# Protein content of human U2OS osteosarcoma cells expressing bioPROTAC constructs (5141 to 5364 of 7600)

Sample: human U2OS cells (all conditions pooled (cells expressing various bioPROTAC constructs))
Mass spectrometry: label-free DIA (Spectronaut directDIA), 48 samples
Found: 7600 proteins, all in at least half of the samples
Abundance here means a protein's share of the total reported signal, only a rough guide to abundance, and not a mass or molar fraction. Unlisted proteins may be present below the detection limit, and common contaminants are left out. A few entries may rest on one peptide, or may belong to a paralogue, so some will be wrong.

symbol	protein	amount (ppm)
RAB29	Ras-related protein Rab-7L1	8.9
CALCOCO2	Calcium-binding and coiled-coil domain-containing protein 2	8.9
METTL9	Protein-L-histidine N-pros-methyltransferase	8.9
FKBPL	FK506-binding protein-like	8.9
RAB11FIP1	Rab11 family-interacting protein 1	8.9
SENP5	Sentrin-specific protease 5	8.9
INTS6	Integrator complex subunit 6	8.9
MYH16	Putative uncharacterized protein MYH16	8.9
NFYA	Nuclear transcription factor Y subunit alpha	8.9
DECR2	Peroxisomal 2,4-dienoyl-CoA reductase [(3E)-enoyl-CoA-producing]	8.9
DDX55	ATP-dependent RNA helicase DDX55	8.9
RETREG3	Reticulophagy regulator 3	8.9
ARHGEF11	Rho guanine nucleotide exchange factor 11	8.9
SPG7	Mitochondrial inner membrane m-AAA protease component paraplegin	8.8
MYO1E	Unconventional myosin-Ie	8.8
COG4	Conserved oligomeric Golgi complex subunit 4	8.8
CIR1	Corepressor interacting with RBPJ 1	8.8
KATNAL1	Katanin p60 ATPase-containing subunit A-like 1	8.8
CDKN2AIP	CDKN2A-interacting protein	8.8
VPS51	Vacuolar protein sorting-associated protein 51 homolog	8.8
CDKAL1	Threonylcarbamoyladenosine tRNA methylthiotransferase	8.8
NAA40	N-alpha-acetyltransferase 40	8.8
MLLT10	Protein AF-10	8.8
BET1L	BET1-like protein	8.8
TRMT1L	tRNA (guanine(27)-N(2))-dimethyltransferase	8.8
CMIP	C-Maf-inducing protein	8.8
CDKN3	Cyclin-dependent kinase inhibitor 3	8.8
MARCHF5	E3 ubiquitin-protein ligase MARCHF5	8.8
KIF20B	Kinesin-like protein KIF20B	8.8
PAFAH2	Platelet-activating factor acetylhydrolase 2, cytoplasmic	8.8
SELENOO	Protein adenylyltransferase SelO, mitochondrial	8.8
IFT122	Intraflagellar transport protein 122 homolog	8.8
ZNF384	Zinc finger protein 384	8.7
CAPN7	Calpain-7	8.7
ANAPC5	Anaphase-promoting complex subunit 5	8.7
INPP1	Inositol polyphosphate 1-phosphatase	8.7
TCIRG1	V-type proton ATPase 116 kDa subunit a 3	8.7
MTO1	5-taurinomethyluridine-[tRNA] synthase subunit MTO1, mitochondrial	8.7
TM9SF2	Transmembrane 9 superfamily member 2	8.7
LAMTOR2	Ragulator complex protein LAMTOR2	8.7
SMARCAL1	SWI/SNF-related matrix-associated actin-dependent regulator of chromatin subfamily A-like protein 1	8.7
ARMH3	Armadillo-like helical domain-containing protein 3	8.7
ZCCHC3	Zinc finger CCHC domain-containing protein 3	8.7
SH3BP5	SH3 domain-binding protein 5	8.7
NT5C3B	7-methylguanosine phosphate-specific 5'-nucleotidase	8.7
NAA16	N-alpha-acetyltransferase 16, NatA auxiliary subunit	8.7
DCAF16	DDB1- and CUL4-associated factor 16	8.7
PDGFRB	Platelet-derived growth factor receptor beta	8.7
EEFSEC	Selenocysteine-specific elongation factor	8.7
RMND1	Required for meiotic nuclear division protein 1 homolog	8.7
CAMK1D	Calcium/calmodulin-dependent protein kinase type 1D	8.7
IGF1R	Insulin-like growth factor 1 receptor	8.7
NUFIP1	FMR1-interacting protein NUFIP1	8.7
NECTIN3	Nectin-3	8.7
CENPU	Centromere protein U	8.7
SNX11	Sorting nexin-11	8.7
DHX34	Probable ATP-dependent RNA helicase DHX34	8.7
ZNF646	Zinc finger protein 646	8.7
PUS3	tRNA pseudouridine(38/39) synthase	8.6
FHIP2A	FHF complex subunit HOOK interacting protein 2A	8.6
RABEPK	Rab9 effector protein with kelch motifs	8.6
MMTAG2	Multiple myeloma tumor-associated protein 2	8.6
TMED8	Protein TMED8	8.6
GOLGA5	Golgin subfamily A member 5	8.6
ATP7A	Copper-transporting ATPase 1	8.6
KRIT1	Krev interaction trapped protein 1	8.6
RPUSD3	Mitochondrial mRNA pseudouridine synthase RPUSD3	8.6
HEATR5B	HEAT repeat-containing protein 5B	8.6
HIRA	Protein HIRA	8.6
FEM1B	Protein fem-1 homolog B	8.6
PDE4DIP	Myomegalin	8.6
CDC6	Cell division control protein 6 homolog	8.6
VPS41	Vacuolar protein sorting-associated protein 41 homolog	8.6
TNC	Tenascin	8.6
HAUS8	HAUS augmin-like complex subunit 8	8.6
POLR2H	DNA-directed RNA polymerases I, II, and III subunit RPABC3	8.6
WDR44	WD repeat-containing protein 44	8.6
ECM1	Extracellular matrix protein 1	8.6
MRPL21	Large ribosomal subunit protein bL21m	8.6
CERT1	Ceramide transfer protein	8.6
PPIP5K2	Inositol hexakisphosphate and diphosphoinositol-pentakisphosphate kinase 2	8.6
KIDINS220	Kinase D-interacting substrate of 220 kDa	8.5
REEP4	Receptor expression-enhancing protein 4	8.5
UQCC3	Ubiquinol-cytochrome-c reductase complex assembly factor 3	8.5
CDK4	Cyclin-dependent kinase 4	8.5
YAE1	Protein YAE1 homolog	8.5
RASA3	Ras GTPase-activating protein 3	8.5
ANAPC4	Anaphase-promoting complex subunit 4	8.5
LDLRAP1	Low density lipoprotein receptor adapter protein 1	8.5
ZNF830	Zinc finger protein 830	8.5
PIEZO1	Piezo-type mechanosensitive ion channel component 1	8.5
RSPRY1	RING finger and SPRY domain-containing protein 1	8.5
MDK	Midkine	8.5
SAP30L	Histone deacetylase complex subunit SAP30L	8.5
ORC1	Origin recognition complex subunit 1	8.5
CCNT1	Cyclin-T1	8.5
CCDC102A	Coiled-coil domain-containing protein 102A	8.5
RNF14	E3 ubiquitin-protein ligase RNF14	8.5
CSNK1G1	Casein kinase I isoform gamma-1	8.5
DOCK6	Dedicator of cytokinesis protein 6	8.5
EFR3A	Protein EFR3 homolog A	8.5
RPAP2	Putative RNA polymerase II subunit B1 CTD phosphatase RPAP2	8.5
KANSL3	KAT8 regulatory NSL complex subunit 3	8.5
DUSP11	RNA/RNP complex-1-interacting phosphatase	8.5
GFM2	Ribosome-releasing factor 2, mitochondrial	8.5
WLS	Protein wntless homolog	8.5
L3MBTL3	Lethal(3)malignant brain tumor-like protein 3	8.5
ANXA8L1	Annexin A8-like protein 1	8.5
GRPEL2	GrpE protein homolog 2, mitochondrial	8.5
LIAS	Lipoyl synthase, mitochondrial	8.5
TRAF7	E3 ubiquitin-protein ligase TRAF7	8.4
SDC1	Syndecan-1	8.4
RBPJ	Recombining binding protein suppressor of hairless	8.4
GALNS	N-acetylgalactosamine-6-sulfatase	8.4
STAT5B	Signal transducer and activator of transcription 5B	8.4
SS18L2	SS18-like protein 2	8.4
PKP4	Plakophilin-4	8.4
ATP13A1	Endoplasmic reticulum transmembrane helix translocase	8.4
PCYOX1L	Prenylcysteine oxidase 1-like	8.4
MRPL34	Large ribosomal subunit protein bL34m	8.4
FBXO28	F-box only protein 28	8.4
LIN54	Protein lin-54 homolog	8.4
GTF2A1	Transcription initiation factor IIA subunit 1	8.4
ALG11	GDP-Man:Man(3)GlcNAc(2)-PP-Dol alpha-1,2-mannosyltransferase	8.4
VPS26B	Vacuolar protein sorting-associated protein 26B	8.4
ZDHHC4	Palmitoyltransferase ZDHHC4	8.4
GNAI1	Guanine nucleotide-binding protein G(i) subunit alpha-1	8.4
RERE	Arginine-glutamic acid dipeptide repeats protein	8.4
PGM5	Phosphoglucomutase-like protein 5	8.4
SEZ6L2	Seizure 6-like protein 2	8.4
LRCH1	Leucine-rich repeat and calponin homology domain-containing protein 1	8.4
B3GAT3	Galactosylgalactosylxylosylprotein 3-beta-glucuronosyltransferase 3	8.4
ZXDA/ZXDB	Zinc finger X-linked protein ZXDA	8.4
CDR2	Cerebellar degeneration-related protein 2	8.4
MXRA8	Matrix remodeling-associated protein 8	8.4
RAB4B	Ras-related protein Rab-4B	8.3
FMC1	Protein FMC1 homolog	8.3
DNAAF2	Protein kintoun	8.3
COL16A1	Collagen alpha-1(XVI) chain	8.3
HPSE	Heparanase	8.3
PRAME	Melanoma antigen preferentially expressed in tumors	8.3
AP4B1	AP-4 complex subunit beta-1	8.3
MTM1	Myotubularin	8.3
TRUB1	Pseudouridylate synthase TRUB1	8.3
MFN1	Mitofusin-1	8.3
EAF1	ELL-associated factor 1	8.3
CARMIL2	Capping protein, Arp2/3 and myosin-I linker protein 2	8.3
RIDA	2-iminobutanoate/2-iminopropanoate deaminase	8.3
MSRA	Mitochondrial peptide methionine sulfoxide reductase	8.3
KLHL7	Kelch-like protein 7	8.3
RAB11FIP2	Rab11 family-interacting protein 2	8.3
TTPAL	Alpha-tocopherol transfer protein-like	8.3
GAS2L1	GAS2-like protein 1	8.3
NCOA2	Nuclear receptor coactivator 2	8.3
FOXO3	Forkhead box protein O3	8.2
THNSL1	Threonine synthase-like 1	8.2
COQ4	Ubiquinone biosynthesis protein COQ4 homolog, mitochondrial	8.2
TANGO2	Transport and Golgi organization protein 2 homolog	8.2
HAUS4	HAUS augmin-like complex subunit 4	8.2
TSC2	Tuberin	8.2
ABCD1	ATP-binding cassette sub-family D member 1	8.2
CUTC	Copper homeostasis protein cutC homolog	8.2
PDGFD	Platelet-derived growth factor D	8.2
MOB2	MOB kinase activator 2	8.2
KAT2A	Histone acetyltransferase KAT2A	8.2
ATF2	Cyclic AMP-dependent transcription factor ATF-2	8.2
MED24	Mediator of RNA polymerase II transcription subunit 24	8.2
TAF3	Transcription initiation factor TFIID subunit 3	8.2
SLC27A1	Long-chain fatty acid transport protein 1	8.2
ABCB7	Iron-sulfur clusters transporter ABCB7, mitochondrial	8.2
PPP1R14C	Protein phosphatase 1 regulatory subunit 14C	8.2
TMCC1	Transmembrane and coiled-coil domains protein 1	8.2
WDR13	WD repeat-containing protein 13	8.2
UBE2F	NEDD8-conjugating enzyme UBE2F	8.2
PCCA	Propionyl-CoA carboxylase alpha chain, mitochondrial	8.2
RPP25L	Ribonuclease P protein subunit p25-like protein	8.1
TMEM87A	Transmembrane protein 87A	8.1
PARP10	Protein mono-ADP-ribosyltransferase PARP10	8.1
WRAP53	Telomerase Cajal body protein 1	8.1
STX2	Syntaxin-2	8.1
GIT2	ARF GTPase-activating protein GIT2	8.1
PPP2R5C	Serine/threonine-protein phosphatase 2A 56 kDa regulatory subunit gamma isoform	8.1
TMEM106B	Transmembrane protein 106B	8.1
RFX1	MHC class II regulatory factor RFX1	8.1
ABR	Active breakpoint cluster region-related protein	8.1
CHAC2	Glutathione-specific gamma-glutamylcyclotransferase 2	8.1
HYCC1	Hyccin	8.1
MXRA7	Matrix-remodeling-associated protein 7	8.1
PRKACA	cAMP-dependent protein kinase catalytic subunit alpha	8.1
TRIM22	E3 ubiquitin-protein ligase TRIM22	8.1
SIK3	Serine/threonine-protein kinase SIK3	8.1
BARD1	BRCA1-associated RING domain protein 1	8.1
RNASEH1	Ribonuclease H1	8.1
TADA3	Transcriptional adapter 3	8.1
CCDC186	Coiled-coil domain-containing protein 186	8.1
KBTBD4	Kelch repeat and BTB domain-containing protein 4	8.1
RAB39B	Ras-related protein Rab-39B	8.1
TAX1BP3	Tax1-binding protein 3	8.1
TMEM160	Transmembrane protein 160	8.1
USP25	Ubiquitin carboxyl-terminal hydrolase 25	8.1
CHST3	Carbohydrate sulfotransferase 3	8.1
RSL24D1	Probable ribosome biogenesis protein RLP24	8
CDC7	Cell division cycle 7-related protein kinase	8
RLIM	E3 ubiquitin-protein ligase RLIM	8
SRR	Serine racemase	8
PLEKHF2	Pleckstrin homology domain-containing family F member 2	8
ZBTB14	Zinc finger and BTB domain-containing protein 14	8
SUMO2	Small ubiquitin-related modifier 2	8
NABP1	SOSS complex subunit B2	8
DTWD1	tRNA-uridine aminocarboxypropyltransferase 1	8
LIMK1	LIM domain kinase 1	8
PSMB10	Proteasome subunit beta type-10	8
TUBB8	Tubulin beta-8 chain	8
CTDSP1	Carboxy-terminal domain RNA polymerase II polypeptide A small phosphatase 1	8
DCP2	m7GpppN-mRNA hydrolase	8
MICALL2	MICAL-like protein 2	8
FZD6	Frizzled-6	8
RGP1	RAB6A-GEF complex partner protein 2	8
SELENOM	Selenoprotein M	8
CIZ1	Cip1-interacting zinc finger protein	8
COPRS	Coordinator of PRMT5 and differentiation stimulator	8
MTMR9	Myotubularin-related protein 9	8
DCAF8	DDB1- and CUL4-associated factor 8	8
KAT8	Histone acetyltransferase KAT8	8